**Tpm3, Tropomyosin alpha-3 chain in Rattus norvegicus**

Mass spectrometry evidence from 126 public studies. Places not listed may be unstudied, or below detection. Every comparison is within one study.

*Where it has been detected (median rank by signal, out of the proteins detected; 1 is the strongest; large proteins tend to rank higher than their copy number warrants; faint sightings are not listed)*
  spleen  #9 of 2600 (1 study)
  lung  #28 of 5100 (3 studies, 16 to 240)
  bone marrow mesenchymal stromal cells  #46 of 7300 (1 study)
  medial prefrontal cortex  #47 of 4500 (1 study)
  INS-1 832/13 cells  #51 of 3200 (1 study)
  NR8383 macrophages  #39 of 1300 (1 study)
  visual cortex  #54 of 1900 (1 study)
  glomerulus  #110 of 6200 (1 study)
  INS-1 cells  #120 of 5000 (1 study)
  astrocytes  #90 of 2200 (2 studies, 64 to 120)
  muscle  #74 of 1400 (1 study)
  heart primordium  #170 of 7200 (1 study)
  plantaris muscle  #74 of 1100 (1 study)
  nucleus accumbens  #170 of 5900 (2 studies, 52 to 300)
  frontal cortex  #180 of 5800 (2 studies, 170 to 180)
  skeletal muscle  #120 of 2600 (2 studies, 22 to 220)
  periodontal ligament  #64 of 600 (1 study)
  neocortex  #160 of 3300 (1 study)
  NR8383 cells  #170 of 3700 (2 studies, 48 to 290)
  kidney  #180 of 4000 (6 studies, 39 to 660)
  colon  #120 of 1800 (1 study)
  PC12 cells  #170 of 3600 (3 studies, 120 to 340)
  cultured neuronal cells  #230 of 6300 (1 study)
  heart  #130 of 2100 (13 studies, middle half 81 to 310)
  kidney tubules  #240 of 5900 (1 study)
  C6 cells  #100 of 1100 (2 studies, 50 to 160)
  hippocampus  #210 of 4400 (9 studies, middle half 120 to 340)
  cardiac fibroblasts  #180 of 2800 (1 study)
  oligodendrocyte precursor cells  #210 of 3400 (1 study)
  INS-1E cells  #290 of 6300 (2 studies, 270 to 310)
  brain  #210 of 3000 (8 studies, middle half 160 to 510)
  testis  #210 of 3000 (4 studies, 47 to 950)
  primitive heart tube  #410 of 7100 (1 study)
  liver microtissues  #150 of 880 (1 study)
  bronchoalveolar lavage fluid  #110 of 470 (1 study)
  spinal cord  #400 of 5500 (4 studies, 270 to 480)
  cerebral cortex  #350 of 3900 (1 study)
  blood  #200 of 1400 (1 study)
  RCS cells  #320 of 3400 (1 study)
  heart ventricle  #290 of 2100 (1 study)
  Sertoli cells  #420 of 4400 (1 study)
  atrial cardiomyocytes  #420 of 4400 (1 study)
  medial amygdala  #450 of 4500 (1 study)
  ependymal cells  #230 of 1100 (1 study)
  cortical neurons  #390 of 3300 (2 studies, 98 to 690)
  tibialis anterior muscle  #190 of 640 (1 study)
  spermatids  #480 of 4200 (1 study)
  spinal dorsal horn  #310 of 1700 (1 study)
  neurointermediate lobe of pituitary  #670 of 7400 (2 studies, 550 to 780)
  right ventricle  #440 of 3200 (2 studies, 87 to 790)
  liver  #460 of 3300 (13 studies, middle half 310 to 720)
  spermatocytes  #550 of 4300 (1 study)
  left atrium  #660 of 5600 (1 study)
  biotube graft  #360 of 1600 (1 study)
  cerebellar white matter  #640 of 4900 (1 study)
  cardiomyocytes  #540 of 3500 (4 studies, 320 to 1500)
  right atrium  #700 of 5700 (1 study)
  thymus  #700 of 3800 (1 study)
  retina  #300 of 690 (1 study)
  gastrocnemius muscle  #240 of 400 (1 study)
  lateral septum  #790 of 3800 (1 study)
  trigeminal ganglion  #900 of 4800 (1 study)
  primary hepatocytes  #620 of 2200 (1 study)
  cerebellum molecular layer  #1000 of 5100 (1 study)
  cardiomyocyte-neuron co-culture  #720 of 2500 (1 study)
  heart left ventricle  #860 of 3300 (5 studies, 54 to 1900)
  R28 cells  #990 of 4200 (1 study)
  left ventricle  #1300 of 5400 (1 study)
  cerebrospinal fluid  #650 of 990 (1 study)
  cochlea  #940 of 2000 (1 study)
  urine  #970 of 1900 (1 study)
  submandibular gland  #1500 of 4700 (1 study)
  ovary  #1500 of 2400 (1 study)

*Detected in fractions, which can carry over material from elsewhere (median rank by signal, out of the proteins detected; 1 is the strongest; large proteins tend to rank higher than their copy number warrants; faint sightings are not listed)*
  prefrontal cortex, synaptosol  #43 of 850 (1 study)
  prefrontal cortex, non-synaptic mitochondria  #55 of 960 (1 study)
  NR8383 macrophages, culture medium  #49 of 540 (1 study)
  spleen, extracellular matrix extract  #51 of 480 (1 study)
  NR8383 cells, culture medium  #53 of 450 (1 study)
  INS-1E cells, nucleus  #260 of 9300 (1 study)
  INS-1E cells, cytoplasm  #240 of 6800 (1 study)
  C6 cells, culture medium  #76 of 630 (1 study)
  precision-cut lung slices, culture medium  #47 of 220 (1 study)
  prefrontal cortex, synaptosomes  #140 of 1800 (1 study)
  frontal cortex, synaptosomes  #280 of 6700 (1 study)
  hippocampus, synaptoneurosomes  #220 of 3800 (1 study)
  prefrontal cortex, cytosol  #120 of 1200 (2 studies)
  PC12 cells, culture medium  #170 of 1600 (2 studies, 53 to 280)
  striatum, membranes  #240 of 2400 (1 study)
  juxtamedullary renal cortex, depleted of abundant proteins  #230 of 1500 (1 study)
  liver, microsomes  #500 of 5400 (1 study)
  neonatal ventricular myocytes, culture medium  #170 of 620 (1 study)
  outer renal cortex, depleted of abundant proteins  #270 of 1500 (1 study)
  cardiomyocytes, membranes and myofilaments  #290 of 1500 (1 study)
  primary hepatocytes, culture medium  #200 of 720 (1 study)
  cultured neurons, membranes  #380 of 2300 (1 study)
  spermatids, manchette  #360 of 1700 (1 study)
  INS-1E cells, membranes  #880 of 9300 (1 study)
  right ventricle, mitochondria  #500 of 2500 (1 study)
  cultured neuronal cells, culture medium  #610 of 2900 (1 study)

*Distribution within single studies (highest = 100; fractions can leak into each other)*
  right atrium 100, left atrium 93, right ventricle 89, left ventricle 45
  spleen 100, lung 32, kidney 24, liver 23, down to heart 9
  skeletal muscle 100, lung 28, kidney 20, testis 10
  fractions of INS-1E cells: nucleus 100, cytoplasm 78, whole 51, membranes 16

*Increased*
  4 h after 13.5 min ischemia-reperfusion vs early time point, without preconditioning — left ventricular myocardium of adult male Sprague-Dawley rats — 1.3-fold (n=8)
  Tbx18 transduction vs GFP transduction — neonatal rat ventricular myocytes in culture — 1.9-fold (n=5)

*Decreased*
  3 days of differentiation vs undifferentiated myoblasts — membrane-enriched fraction of rat L6 myoblast cell line differentiated into myotubes — 1.9-fold (n=3)
  7-day myotubes vs undifferentiated myoblasts — membrane-enriched fraction of rat L6 myoblast cell line differentiated into myotubes — 2.8-fold (n=3)

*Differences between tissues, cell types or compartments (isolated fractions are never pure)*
  C6 glioma cells vs astrocytes — Rattus norvegicus — 2.9-fold lower (n=11)
  defect callus with scaffold vs contralateral bone, diabetic rats, 21 days — femoral bone tissue of rats — 2.3-fold higher (n=4)
  membrane fraction vs total lysate — Rattus norvegicus INS-1E cells — 4-fold lower (n=3)
  nucleus vs total lysate — Rattus norvegicus INS-1E cells — 1.8-fold higher (n=3)
  left atrium vs left ventricle — heart tissue of rats — 2.1-fold higher (n=3)
  skeletal muscle vs liver, both fresh frozen — Rattus norvegicus — 5.3-fold higher (n=4)
  leg muscle vs kidney — Rattus norvegicus — 5.6-fold higher (n=4)
  testis vs kidney — Rattus norvegicus — 1.8-fold lower (n=4)